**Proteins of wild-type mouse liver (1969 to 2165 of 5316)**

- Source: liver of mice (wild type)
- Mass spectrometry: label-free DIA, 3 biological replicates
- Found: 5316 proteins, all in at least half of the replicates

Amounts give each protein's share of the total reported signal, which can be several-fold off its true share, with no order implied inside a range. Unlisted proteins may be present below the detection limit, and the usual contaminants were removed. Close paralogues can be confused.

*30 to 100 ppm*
Aadat (Kynurenine/alpha-aminoadipate aminotransferase, mitochondrial); Abcb7 (Iron-sulfur clusters transporter ABCB7, mitochondrial); Abi1 (Abl interactor 1); Acot13 (Acyl-coenzyme A thioesterase 13); Acot7 (Cytosolic acyl coenzyme A thioester hydrolase); Adss2 (Adenylosuccinate synthetase isozyme 2); Aimp1 (Aminoacyl tRNA synthase complex-interacting multifunctional protein 1); Ap3b1 (AP-3 complex subunit beta-1); Apoa5 (Apolipoprotein A-V); Arap1 (Arf-GAP with Rho-GAP domain, ANK repeat and PH domain-containing protein 1); Arfip1 (Arfaptin-1); Arl3 (ADP-ribosylation factor-like protein 3); Armc1 (Armadillo repeat-containing protein 1); Atp2b1 (Plasma membrane calcium-transporting ATPase 1); Atp6v1c1 (V-type proton ATPase subunit C 1); Bax (Apoptosis regulator BAX); Brox (BRO1 domain-containing protein BROX); Bub3 (Mitotic checkpoint protein BUB3); C1s1 (Complement C1s-1 subcomponent); C5 (Complement C5); Cadm1 (Cell adhesion molecule 1); Calu (Calumenin); Casp7 (Caspase-7); Ccdc51 (Mitochondrial potassium channel); Cd36 (Platelet glycoprotein 4); Cenpt (Centromere protein T); Cgn (Cingulin).
Clec4f (C-type lectin domain family 4 member F); Clptm1 (Putative lipid scramblase CLPTM1); Col18a1 (Collagen alpha-1(XVIII) chain); Col6a1 (Collagen alpha-1(VI) chain); Coro1c (Coronin-1C); Crip2 (Cysteine-rich protein 2); Crk (Adapter molecule crk); Cutc (Copper homeostasis protein cutC homolog); Dcn (Decorin); Ddx39a (ATP-dependent RNA helicase DDX39A); Deptor (DEP domain-containing mTOR-interacting protein); Des (Desmin); Dnajb4 (DnaJ homolog subfamily B member 4); Dnajc7 (DnaJ homolog subfamily C member 7); Dpp7 (Dipeptidyl peptidase 2); Dynll1/Dynll2 (Dynein light chain 1, cytoplasmic); Ece1 (Endothelin-converting enzyme 1); Eif1ax (Eukaryotic translation initiation factor 1A, X-chromosomal); Eif2b4 (Translation initiation factor eIF2B subunit delta); Eif3f (Eukaryotic translation initiation factor 3 subunit F); Elac2 (Zinc phosphodiesterase ELAC protein 2); Emc6 (ER membrane protein complex subunit 6); Epb41l2 (Band 4.1-like protein 2); Esyt2 (Extended synaptotagmin-2); Exosc2 (Exosome complex component RRP4); Fam114a2 (Protein FAM114A2); Fars2 (Phenylalanine--tRNA ligase, mitochondrial).
Fkbp5 (Peptidyl-prolyl cis-trans isomerase FKBP5); Fkbp8 (Peptidyl-prolyl cis-trans isomerase FKBP8); Flii (Protein flightless-1 homolog); Fubp1 (Far upstream element-binding protein 1); Gaa (Lysosomal alpha-glucosidase); Galns (N-acetylgalactosamine-6-sulfatase); Gatd1 (Glutamine amidotransferase-like class 1 domain-containing protein 1); Gm12250 (Interferon-gamma-inducible GTPase 10); Gna11 (Guanine nucleotide-binding protein subunit alpha-11); Guk1 (Guanylate kinase); Hexa (Beta-hexosaminidase subunit alpha); Hrg (Histidine-rich glycoprotein); Hsd17b7 (3-keto-steroid reductase/17-beta-hydroxysteroid dehydrogenase 7); Igbp1 (Immunoglobulin-binding protein 1); Insr (Insulin receptor); Jak1 (Tyrosine-protein kinase JAK1); Klc4 (Kinesin light chain 4); Kpna2 (Importin subunit alpha-1); L3hypdh (Trans-L-3-hydroxyproline dehydratase); Lancl1 (Glutathione S-transferase LANCL1); Lpgat1 (Acyl-CoA:lysophosphatidylglycerol acyltransferase 1); Lrba (Lipopolysaccharide-responsive and beige-like anchor protein); Lrrc8a (Volume-regulated anion channel subunit LRRC8A); Lum (Lumican); Lyrm4 (LYR motif-containing protein 4); Macrod1 (ADP-ribose glycohydrolase MACROD1); Mapk9 (Mitogen-activated protein kinase 9).
Mcu (Calcium uniporter protein, mitochondrial); Mib1 (E3 ubiquitin-protein ligase MIB1); Mix23 (Protein MIX23); Mocos (Molybdenum cofactor sulfurase); Mpp1 (55 kDa erythrocyte membrane protein); Mprip (Myosin phosphatase Rho-interacting protein); Mrpl23 (Large ribosomal subunit protein uL23m); Mrpl37 (Large ribosomal subunit protein mL37); Mrpl38 (Large ribosomal subunit protein mL38); Mrpl39 (Large ribosomal subunit protein mL39); Mrps23 (Small ribosomal subunit protein mS23); Mrps28 (Small ribosomal subunit protein bS1m); Mtap (S-methyl-5'-thioadenosine phosphorylase); Mtfp1 (Mitochondrial fission process protein 1); Mtif2 (Translation initiation factor IF-2, mitochondrial); Mup20 (Major urinary protein 20); Mylk (Myosin light chain kinase, smooth muscle); Nadsyn1 (Glutamine-dependent NAD(+) synthetase); Ndufaf1 (Complex I intermediate-associated protein 30, mitochondrial); Necap1 (Adaptin ear-binding coat-associated protein 1); Ngdn (Neuroguidin); Nt5c3a (Cytosolic 5'-nucleotidase 3A); Nudt2 (Bis(5'-nucleosyl)-tetraphosphatase [asymmetrical]); Nup155 (Nuclear pore complex protein Nup155); Nup62 (Nuclear pore glycoprotein p62); Oas1a (2'-5'-oligoadenylate synthase 1A); Oasl1 (2'-5'-oligoadenylate synthase-like protein 1).
Ormdl3 (ORM1-like protein 3); Osbp (Oxysterol-binding protein 1); Pabpn1 (Polyadenylate-binding protein 2); Pacsin2 (Protein kinase C and casein kinase substrate in neurons protein 2); Parp4 (Protein mono-ADP-ribosyltransferase PARP4); Pcbd2 (Pterin-4-alpha-carbinolamine dehydratase 2); Pcnp (PEST proteolytic signal-containing nuclear protein); Pelp1 (Proline-, glutamic acid- and leucine-rich protein 1); Pepd (Xaa-Pro dipeptidase); Pex13 (Peroxisomal membrane protein PEX13); Pex5 (Peroxisomal targeting signal 1 receptor); Plekha6 (Pleckstrin homology domain-containing family A member 6); Plin3 (Perilipin-3); Plxnb2 (Plexin-B2); Pml (Protein PML); Pnn (Pinin); Polr2c (DNA-directed RNA polymerase II subunit RPB3); Ppfibp1 (Liprin-beta-1); Ppox (Protoporphyrinogen oxidase); Ppp6c (Serine/threonine-protein phosphatase 6 catalytic subunit); Ppt1 (Palmitoyl-protein thioesterase 1); Prkaa2 (5'-AMP-activated protein kinase catalytic subunit alpha-2); Prkra (Interferon-inducible double-stranded RNA-dependent protein kinase activator A); Psmd14 (26S proteasome non-ATPase regulatory subunit 14); Psmd5 (26S proteasome non-ATPase regulatory subunit 5); Ptpn11 (Tyrosine-protein phosphatase non-receptor type 11); Ranbp2 (E3 SUMO-protein ligase RanBP2).
Rcc1 (Regulator of chromosome condensation); Rdh13 (Retinol dehydrogenase 13); Rela (Transcription factor p65); Rer1 (Protein RER1); Retreg3 (Reticulophagy regulator 3); Rhot2 (Mitochondrial Rho GTPase 2); Rigi (Antiviral innate immune response receptor RIG-I); Rnf114 (E3 ubiquitin-protein ligase RNF114); Rnf20 (E3 ubiquitin-protein ligase BRE1A); Rnf214 (RING finger protein 214); Rpl38 (Large ribosomal subunit protein eL38); Rraga (Ras-related GTP-binding protein A); Rsl1d1 (Ribosomal L1 domain-containing protein 1); S100a13 (Protein S100-A13); Sae1 (SUMO-activating enzyme subunit 1); Scrib (Protein scribble homolog); Scyl1 (N-terminal kinase-like protein); Scyl2 (SCY1-like protein 2); Sec23b (Protein transport protein Sec23B); Sepsecs (O-phosphoseryl-tRNA(Sec) selenium transferase); Septin10 (Septin-10); Serinc3 (Serine incorporator 3); Sf3a1 (Splicing factor 3A subunit 1); Sf3b6 (Splicing factor 3B subunit 6); Sh3gl1 (Endophilin-A2); Sirt2 (NAD-dependent protein deacetylase sirtuin-2); Skic3 (Superkiller complex protein 3).
Slc25a45 (Solute carrier family 25 member 45); Slc35f6 (Solute carrier family 35 member F6); Slc4a4 (Electrogenic sodium bicarbonate cotransporter 1); Smim12 (Small integral membrane protein 12); Snrpd3 (Small nuclear ribonucleoprotein Sm D3); Sorbs3 (Vinexin); Srm (Spermidine synthase); Srsf9 (Serine/arginine-rich splicing factor 9); Stard5 (StAR-related lipid transfer protein 5); Stk38 (Serine/threonine-protein kinase 38); Strn (Striatin); Sts (Steryl-sulfatase); Stx7 (Syntaxin-7); Tcea1 (Transcription elongation factor A protein 1); Tefm (Transcription elongation factor, mitochondrial); Timm29 (Mitochondrial import inner membrane translocase subunit Tim29); Tjp2 (Tight junction protein 2); Tmem97 (Sigma intracellular receptor 2); Tpd52l2 (Tumor protein D54); Tpr (Nucleoprotein TPR); Tspan9 (Tetraspanin-9); Ttll12 (Tubulin--tyrosine ligase-like protein 12); Tubb2a (Tubulin beta-2A chain); Tysnd1 (Peroxisomal leader peptide-processing protease); Ube2i (SUMO-conjugating enzyme UBC9); Ube3a (Ubiquitin-protein ligase E3A); Ubqln2 (Ubiquilin-2).
Ubr4 (E3 ubiquitin-protein ligase UBR4); Upp2 (Uridine phosphorylase 2); Uros (Uroporphyrinogen-III synthase); Usp47 (Ubiquitin carboxyl-terminal hydrolase 47); Vps13c (Intermembrane lipid transfer protein VPS13C); Wdr43 (WD repeat-containing protein 43); Xrcc5 (X-ray repair cross-complementing protein 5); Zc3h15 (Zinc finger CCCH domain-containing protein 15).